**Proteome of whole human telencephalic organoids at day 90 compared with day 60 (rows 1–200 of 601)**

Dorsal forebrain-enriched organoids from human H9 embryonic stem cells were collected intact at day 60 and day 90 of culture and compared by multiplexed proteomics. Between these stages neurons mature and upper-layer cortical neurons are generated, and glial precursors start to emerge.

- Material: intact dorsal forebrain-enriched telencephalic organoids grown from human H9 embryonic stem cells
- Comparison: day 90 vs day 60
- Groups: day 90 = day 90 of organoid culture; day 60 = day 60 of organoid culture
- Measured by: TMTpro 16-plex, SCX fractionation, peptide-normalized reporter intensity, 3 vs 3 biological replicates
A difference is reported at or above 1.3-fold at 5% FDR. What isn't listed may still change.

Of 5898 proteins compared, 376 were higher and 225 lower in “day 90” than in “day 60”.

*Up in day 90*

| gene name | accession | protein name | fold | consistent replicates |
| --- | --- | --- | --- | --- |
| AKAP7 | Q9P0M2 | A-kinase anchor protein 7 isoform gamma | 4.6x | 3/3 |
| NEFM | P07197 | Neurofilament medium polypeptide | 3.6x | 3/3 |
| NEFL | P07196 | Neurofilament light polypeptide | 3.3x | 3/3 |
| GDA | Q9Y2T3 | Guanine deaminase | 3.1x | 3/3 |
| CAMK2B | Q13554 | Calcium/calmodulin-dependent protein kinase type II subunit beta | 2.8x | 3/3 |
| SATB2 | Q9UPW6 | DNA-binding protein SATB2 | 2.8x | 3/3 |
| DYNC1I1 | O14576 | Cytoplasmic dynein 1 intermediate chain 1 | 2.7x | 3/3 |
| PLXNA4 | Q9HCM2 | Plexin-A4 | 2.4x | 3/3 |
| ARPP21 | Q9UBL0 | cAMP-regulated phosphoprotein 21 | 2.4x | 3/3 |
| INA | Q16352 | Alpha-internexin | 2.3x | 3/3 |
| NGEF | Q8N5V2 | Ephexin-1 | 2.2x | 3/3 |
| SEMA3C | Q99985 | Semaphorin-3C | 2.1x | 3/3 |
| MOXD1 | Q6UVY6 | DBH-like monooxygenase protein 1 | 2.1x | 3/3 |
| RCAN1 | P53805 | Calcipressin-1 | 2.1x | 3/3 |
| CNTN1 | Q12860 | Contactin-1 | 2.1x | 3/3 |
| CRYM | Q14894 | Ketimine reductase mu-crystallin | 2.1x | 3/3 |
| FAM124A | Q86V42 | Protein FAM124A | 2x | 3/3 |
| SYN1 | P17600 | Synapsin-1 | 2x | 3/3 |
| SLC6A11 | P48066 | Sodium- and chloride-dependent GABA transporter 3 | 2x | 3/3 |
| SYT4 | Q9H2B2 | Synaptotagmin-4 | 2x | 3/3 |
| NDRG1 | Q92597 | Protein NDRG1 | 2x | 3/3 |
| STX1A | Q16623 | Syntaxin-1A | 2x | 3/3 |
| ABLIM1 | O14639 | Actin-binding LIM protein 1 | 1.9x | 3/3 |
| CKMT1A | P12532 | Creatine kinase U-type, mitochondrial | 1.9x | 3/3 |
| HOPX | Q9BPY8 | Homeodomain-only protein | 1.9x | 3/3 |
| GAS7 | O60861 | Growth arrest-specific protein 7 | 1.9x | 3/3 |
| RAP2A | P10114 | Ras-related protein Rap-2a | 1.9x | 3/3 |
| VSNL1 | P62760 | Visinin-like protein 1 | 1.9x | 3/3 |
| MAPT | P10636 | Microtubule-associated protein tau | 1.9x | 3/3 |
| TNC | P24821 | Tenascin | 1.9x | 3/3 |
| THBS2 | P35442 | Thrombospondin-2 | 1.9x | 3/3 |
| RGS6 | P49758 | Regulator of G-protein signaling 6 | 1.9x | 3/3 |
| PLPPR4 | Q7Z2D5 | Phospholipid phosphatase-related protein type 4 | 1.9x | 3/3 |
| CAMKV | Q8NCB2 | CaM kinase-like vesicle-associated protein | 1.9x | 3/3 |
| SRGAP2 | O75044 | SLIT-ROBO Rho GTPase-activating protein 2 | 1.9x | 3/3 |
| SERPINI1 | Q99574 | Neuroserpin | 1.9x | 3/3 |
| APOE | P02649 | Apolipoprotein E | 1.9x | 3/3 |
| HNMT | P50135 | Histamine N-methyltransferase | 1.8x | 3/3 |
| FABP3 | P05413 | Fatty acid-binding protein, heart | 1.8x | 3/3 |
| PRKCE | Q02156 | Protein kinase C epsilon type | 1.8x | 3/3 |
| SEMA3A | Q14563 | Semaphorin-3A | 1.8x | 3/3 |
| PRNP | P04156 | Major prion protein | 1.8x | 3/3 |
| ANGPTL4 | Q9BY76 | Angiopoietin-related protein 4 | 1.8x | 3/3 |
| HSPA12A | O43301 | Heat shock 70 kDa protein 12A | 1.8x | 3/3 |
| PRPH | P41219 | Peripherin | 1.8x | 3/3 |
| GRIA2 | P42262 | Glutamate receptor 2 | 1.8x | 3/3 |
| RTN1 | Q16799 | Reticulon-1 | 1.8x | 3/3 |
| CHL1 | O00533 | Neural cell adhesion molecule L1-like protein | 1.8x | 3/3 |
| LPL | P06858 | Lipoprotein lipase | 1.8x | 3/3 |
| PRKAR2B | P31323 | cAMP-dependent protein kinase type II-beta regulatory subunit | 1.8x | 3/3 |
| PRSS12 | P56730 | Neurotrypsin | 1.8x | 3/3 |
| DCLK1 | O15075 | Serine/threonine-protein kinase DCLK1 | 1.8x | 3/3 |
| GPRIN1 | Q7Z2K8 | G protein-regulated inducer of neurite outgrowth 1 | 1.8x | 3/3 |
| ATP1B1 | P05026 | Sodium/potassium-transporting ATPase subunit beta-1 | 1.8x | 3/3 |
| SLC8A1 | P32418 | Sodium/calcium exchanger 1 | 1.8x | 3/3 |
| NTM | Q9P121 | Neurotrimin | 1.8x | 3/3 |
| PRKACB | P22694 | cAMP-dependent protein kinase catalytic subunit beta | 1.8x | 3/3 |
| THBS1 | P07996 | Thrombospondin-1 | 1.8x | 3/3 |
| CXCL12 | P48061 | Stromal cell-derived factor 1 | 1.8x | 3/3 |
| SDC3 | O75056 | Syndecan-3 | 1.8x | 3/3 |
| IFI30 | P13284 | Gamma-interferon-inducible lysosomal thiol reductase | 1.8x | 3/3 |
| LY6H | O94772 | Lymphocyte antigen 6H | 1.7x | 3/3 |
| TRIM67 | Q6ZTA4 | Tripartite motif-containing protein 67 | 1.7x | 3/3 |
| GNAQ | P50148 | Guanine nucleotide-binding protein G(q) subunit alpha | 1.7x | 3/3 |
| SH3GL2 | Q99962 | Endophilin-A1 | 1.7x | 3/3 |
| DNM3 | Q9UQ16 | Dynamin-3 | 1.7x | 3/3 |
| PEX5L | Q8IYB4 | PEX5-related protein | 1.7x | 3/3 |
| GPM6A | P51674 | Neuronal membrane glycoprotein M6-a | 1.7x | 3/3 |
| DCX | O43602 | Neuronal migration protein doublecortin | 1.7x | 3/3 |
| TTC9 | Q92623 | Tetratricopeptide repeat protein 9A | 1.7x | 3/3 |
| SYNGAP1 | Q96PV0 | Ras/Rap GTPase-activating protein SynGAP | 1.7x | 3/3 |
| NCS1 | P62166 | Neuronal calcium sensor 1 | 1.7x | 3/3 |
| CXADR | P78310 | Coxsackievirus and adenovirus receptor | 1.7x | 3/3 |
| EPB41L1 | Q9H4G0 | Band 4.1-like protein 1 | 1.7x | 3/3 |
| PDE1C | Q14123 | Dual specificity calcium/calmodulin-dependent 3',5'-cyclic nucleotide phosphodiesterase 1C | 1.7x | 3/3 |
| S100B | P04271 | Protein S100-B | 1.7x | 3/3 |
| DPP6 | P42658 | A-type potassium channel modulatory protein DPP6 | 1.7x | 3/3 |
| SYNGR3 | O43761 | Synaptogyrin-3 | 1.7x | 3/3 |
| PHF24 | Q9UPV7 | PHD finger protein 24 | 1.7x | 3/3 |
| PLPPR3 | Q6T4P5 | Phospholipid phosphatase-related protein type 3 | 1.7x | 3/3 |
| FABP7 | O15540 | Fatty acid-binding protein, brain | 1.7x | 3/3 |
| KCTD12 | Q96CX2 | BTB/POZ domain-containing protein KCTD12 | 1.7x | 3/3 |
| PICK1 | Q9NRD5 | PRKCA-binding protein | 1.7x | 3/3 |
| PACSIN1 | Q9BY11 | Protein kinase C and casein kinase substrate in neurons protein 1 | 1.7x | 3/3 |
| NR4A3 | Q92570 | Nuclear receptor subfamily 4 group A member 3 | 1.6x | 3/3 |
| PRRT2 | Q7Z6L0 | Proline-rich transmembrane protein 2 | 1.6x | 3/3 |
| SRCIN1 | Q9C0H9 | SRC kinase signaling inhibitor 1 | 1.6x | 3/3 |
| NT5DC3 | Q86UY8 | 5'-nucleotidase domain-containing protein 3 | 1.6x | 3/3 |
| SERINC5 | Q86VE9 | Serine incorporator 5 | 1.6x | 3/3 |
| CADM3 | Q8N126 | Cell adhesion molecule 3 | 1.6x | 3/3 |
| PSD | A5PKW4 | PH and SEC7 domain-containing protein 1 | 1.6x | 3/3 |
| ZC2HC1A | Q96GY0 | Zinc finger C2HC domain-containing protein 1A | 1.6x | 3/3 |
| HK1 | P19367 | Hexokinase-1 | 1.6x | 3/3 |
| TSPO | P30536 | Translocator protein | 1.6x | 3/3 |
| OPCML | Q14982 | Opioid-binding protein/cell adhesion molecule | 1.6x | 3/3 |
| GNAI1 | P63096 | Guanine nucleotide-binding protein G(i) subunit alpha-1 | 1.6x | 3/3 |
| SCN3B | Q9NY72 | Sodium channel regulatory subunit beta-3 | 1.6x | 3/3 |
| PLXNA2 | O75051 | Plexin-A2 | 1.6x | 3/3 |
| SHTN1 | A0MZ66 | Shootin-1 | 1.6x | 3/3 |
| SRGAP1 | Q7Z6B7 | SLIT-ROBO Rho GTPase-activating protein 1 | 1.6x | 3/3 |

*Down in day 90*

| gene | accession | description | fold | consistent replicates |
| --- | --- | --- | --- | --- |
| SNCG | O76070 | Gamma-synuclein | 2.5x | 3/3 |
| HMGA2 | P52926 | High mobility group protein HMGI-C | 2.5x | 3/3 |
| GINS3 | Q9BRX5 | DNA replication complex GINS protein PSF3 | 2.2x | 3/3 |
| DMRTA2 | Q96SC8 | Doublesex- and mab-3-related transcription factor A2 | 2.1x | 3/3 |
| EFHD1 | Q9BUP0 | EF-hand domain-containing protein D1 | 2x | 3/3 |
| COA4 | Q9NYJ1 | Cytochrome c oxidase assembly factor 4 homolog, mitochondrial | 2x | 3/3 |
| CALB2 | P22676 | Calretinin | 2x | 3/3 |
| KIF23 | Q02241 | Kinesin-like protein KIF23 | 1.8x | 3/3 |
| NASP | P49321 | Nuclear autoantigenic sperm protein | 1.8x | 3/3 |
| WDHD1 | O75717 | WD repeat and HMG-box DNA-binding protein 1 | 1.8x | 3/3 |
| SOX5 | P35711 | Transcription factor SOX-5 | 1.8x | 3/3 |
| HMGN5 | P82970 | High mobility group nucleosome-binding domain-containing protein 5 | 1.7x | 3/3 |
| HMGN3 | Q15651 | High mobility group nucleosome-binding domain-containing protein 3 | 1.7x | 3/3 |
| ACBD7 | Q8N6N7 | Acyl-CoA-binding domain-containing protein 7 | 1.7x | 3/3 |
| RACGAP1 | Q9H0H5 | Rac GTPase-activating protein 1 | 1.7x | 3/3 |
| EYA3 | Q99504 | Protein phosphatase EYA3 | 1.6x | 3/3 |
| TCF3 | P15923 | Transcription factor E2-alpha | 1.6x | 3/3 |
| GPC4 | O75487 | Glypican-4 | 1.6x | 3/3 |
| BUB1B | O60566 | Mitotic checkpoint serine/threonine-protein kinase BUB1 beta | 1.6x | 3/3 |
| MCM4 | P33991 | DNA replication licensing factor MCM4 | 1.6x | 3/3 |
| CKS1B | P61024 | Cyclin-dependent kinases regulatory subunit 1 | 1.6x | 3/3 |
| GINS1 | Q14691 | DNA replication complex GINS protein PSF1 | 1.6x | 3/3 |
| NES | P48681 | Nestin | 1.6x | 3/3 |
| KIAA1217 | Q5T5P2 | Sickle tail protein homolog | 1.6x | 3/3 |
| LRRC1 | Q9BTT6 | Leucine-rich repeat-containing protein 1 | 1.6x | 3/3 |
| CHAF1A | Q13111 | Chromatin assembly factor 1 subunit A | 1.6x | 3/3 |
| PAWR | Q96IZ0 | PRKC apoptosis WT1 regulator protein | 1.6x | 3/3 |
| NUSAP1 | Q9BXS6 | Nucleolar and spindle-associated protein 1 | 1.6x | 3/3 |
| PODXL | O00592 | Podocalyxin | 1.5x | 3/3 |
| UBE2C | O00762 | Ubiquitin-conjugating enzyme E2 C | 1.5x | 3/3 |
| ZFP36L1 | Q07352 | mRNA decay activator protein ZFP36L1 | 1.5x | 3/3 |
| HMGB2 | P26583 | High mobility group protein B2 | 1.5x | 3/3 |
| CIR1 | Q86X95 | Corepressor interacting with RBPJ 1 | 1.5x | 3/3 |
| HDAC1 | Q13547 | Histone deacetylase 1 | 1.5x | 3/3 |
| AIF1L | Q9BQI0 | Allograft inflammatory factor 1-like | 1.5x | 3/3 |
| PHF10 | Q8WUB8 | PHD finger protein 10 | 1.5x | 3/3 |
| DHCR24 | Q15392 | Delta(24)-sterol reductase | 1.5x | 3/3 |
| PMF1 | Q6P1K2 | Polyamine-modulated factor 1 | 1.5x | 3/3 |
| SMARCC1 | Q92922 | SWI/SNF complex subunit SMARCC1 | 1.5x | 3/3 |
| SFRP1 | Q8N474 | Secreted frizzled-related protein 1 | 1.5x | 3/3 |
| PCNA | P12004 | Proliferating cell nuclear antigen | 1.5x | 3/3 |
| GNG5 | P63218 | Guanine nucleotide-binding protein G(I)/G(S)/G(O) subunit gamma-5 | 1.5x | 3/3 |
| EMX2 | Q04743 | Homeobox protein EMX2 | 1.5x | 3/3 |
| GNG10 | P50151 | Guanine nucleotide-binding protein G(I)/G(S)/G(O) subunit gamma-10 | 1.5x | 3/3 |
| MCM6 | Q14566 | DNA replication licensing factor MCM6 | 1.5x | 3/3 |
| IGF2BP1 | Q9NZI8 | Insulin-like growth factor 2 mRNA-binding protein 1 | 1.5x | 3/3 |
| NUDT5 | Q9UKK9 | ADP-sugar pyrophosphatase | 1.5x | 3/3 |
| MCM3 | P25205 | DNA replication licensing factor MCM3 | 1.5x | 3/3 |
| S100A13 | Q99584 | Protein S100-A13 | 1.5x | 3/3 |
| MKI67 | P46013 | Proliferation marker protein Ki-67 | 1.5x | 3/3 |
| HAT1 | O14929 | Histone acetyltransferase type B catalytic subunit | 1.5x | 3/3 |
| HMGB3 | O15347 | High mobility group protein B3 | 1.5x | 3/3 |
| PHF21B | Q96EK2 | PHD finger protein 21B | 1.5x | 3/3 |
| NECAP2 | Q9NVZ3 | Adaptin ear-binding coat-associated protein 2 | 1.5x | 3/3 |
| EFHD2 | Q96C19 | EF-hand domain-containing protein D2 | 1.5x | 3/3 |
| NAP1L1 | P55209 | Nucleosome assembly protein 1-like 1 | 1.5x | 3/3 |
| DERA | Q9Y315 | Deoxyribose-phosphate aldolase | 1.5x | 3/3 |
| RFC4 | P35249 | Replication factor C subunit 4 | 1.4x | 3/3 |
| PTMA | P06454 | Prothymosin alpha | 1.4x | 3/3 |
| PSME1 | Q06323 | Proteasome activator complex subunit 1 | 1.4x | 3/3 |
| CECR2 | Q9BXF3 | Chromatin remodeling regulator CECR2 | 1.4x | 3/3 |
| NDC80 | O14777 | Kinetochore protein NDC80 homolog | 1.4x | 3/3 |
| DACH1 | Q9UI36 | Dachshund homolog 1 | 1.4x | 3/3 |
| MCM2 | P49736 | DNA replication licensing factor MCM2 | 1.4x | 3/3 |
| STK26 | Q9P289 | Serine/threonine-protein kinase 26 | 1.4x | 3/3 |
| NUF2 | Q9BZD4 | Kinetochore protein Nuf2 | 1.4x | 3/3 |
| DNAJC9 | Q8WXX5 | DnaJ homolog subfamily C member 9 | 1.4x | 3/3 |
| ACTL6A | O96019 | Actin-like protein 6A | 1.4x | 3/3 |
| WBP4 | O75554 | WW domain-binding protein 4 | 1.4x | 3/3 |
| MCAM | P43121 | Cell surface glycoprotein MUC18 | 1.4x | 3/3 |
| ADA | P00813 | Adenosine deaminase | 1.4x | 3/3 |
| ING1 | Q9UK53 | Inhibitor of growth protein 1 | 1.4x | 3/3 |
| TRIP10 | Q15642 | Cdc42-interacting protein 4 | 1.4x | 3/3 |
| RCN1 | Q15293 | Reticulocalbin-1 | 1.4x | 3/3 |
| HMGN1 | P05114 | Non-histone chromosomal protein HMG-14 | 1.4x | 3/3 |
| CDC20 | Q12834 | Cell division cycle protein 20 homolog | 1.4x | 3/3 |
| DUT | P33316 | Deoxyuridine 5'-triphosphate nucleotidohydrolase, mitochondrial | 1.4x | 3/3 |
| TIMELESS | Q9UNS1 | Protein timeless homolog | 1.4x | 3/3 |
| PCNP | Q8WW12 | PEST proteolytic signal-containing nuclear protein | 1.4x | 3/3 |
| UBR7 | Q8N806 | Putative E3 ubiquitin-protein ligase UBR7 | 1.4x | 3/3 |
| ACSS1 | Q9NUB1 | Acetyl-coenzyme A synthetase 2-like, mitochondrial | 1.4x | 3/3 |
| CTSC | P53634 | Dipeptidyl peptidase 1 | 1.4x | 3/3 |
| ERBIN | Q96RT1 | Erbin | 1.4x | 3/3 |
| KIF4A | O95239 | Chromosome-associated kinesin KIF4A | 1.4x | 3/3 |
| DSC2 | Q02487 | Desmocollin-2 | 1.4x | 3/3 |
| PDCD4 | Q53EL6 | Programmed cell death protein 4 | 1.4x | 3/3 |
| CALD1 | Q05682 | Caldesmon | 1.4x | 3/3 |
| ANP32B | Q92688 | Acidic leucine-rich nuclear phosphoprotein 32 family member B | 1.4x | 3/3 |
| PNP | P00491 | Purine nucleoside phosphorylase | 1.4x | 3/3 |
| CRB2 | Q5IJ48 | Protein crumbs homolog 2 | 1.4x | 3/3 |
| SMC4 | Q9NTJ3 | Structural maintenance of chromosomes protein 4 | 1.4x | 3/3 |
| TOP2A | P11388 | DNA topoisomerase 2-alpha | 1.4x | 3/3 |
| TMSB15A | P0CG34 | Thymosin beta-15A | 1.4x | 3/3 |
| CCNB1 | P14635 | G2/mitotic-specific cyclin-B1 | 1.4x | 3/3 |
| JAM3 | Q9BX67 | Junctional adhesion molecule C | 1.4x | 3/3 |
| CHD7 | Q9P2D1 | Chromodomain-helicase-DNA-binding protein 7 | 1.4x | 3/3 |
| MAD2L1 | Q13257 | Mitotic spindle assembly checkpoint protein MAD2A | 1.4x | 3/3 |
| SMC2 | O95347 | Structural maintenance of chromosomes protein 2 | 1.4x | 3/3 |
| ANP32E | Q9BTT0 | Acidic leucine-rich nuclear phosphoprotein 32 family member E | 1.4x | 3/3 |
| PTBP1 | P26599 | Polypyrimidine tract-binding protein 1 | 1.4x | 3/3 |

Neuronal cytoskeleton and synaptic proteins rise, including neurofilaments NEFM and NEFL, alpha-internexin, tau, synapsin-1 and syntaxin-1A. The upper-layer neuron factor SATB2 and the glial proteins GFAP and HOPX also increase. DNA replication and mitosis proteins (MCM4, GINS1, GINS3, KIF23, NUSAP1, BUB1B) and the progenitor markers nestin and Musashi-1 decrease, which is consistent with fewer dividing cells in whole organoids.